# Heat shock protein 70 (LOC103639924) in Zea mays

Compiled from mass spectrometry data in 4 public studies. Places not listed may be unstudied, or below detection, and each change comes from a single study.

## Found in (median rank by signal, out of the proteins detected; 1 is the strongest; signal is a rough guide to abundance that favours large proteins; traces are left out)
• embryo	#46 of 1700 (1 study)
• leaf	#90 of 1400 (2 studies, 37 to 140)
• root	#91 of 1000 (3 studies, 26 to 1000)
• callus	#120 of 1400 (1 study)

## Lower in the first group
• callus induced from immature embryo (one month) vs immature embryo [callus induced in culture from immature zygotic embryos of maize Tuxpeño VS-535 vs immature zygotic embryos of maize Tuxpeño VS-535]: 1.7× (n=3)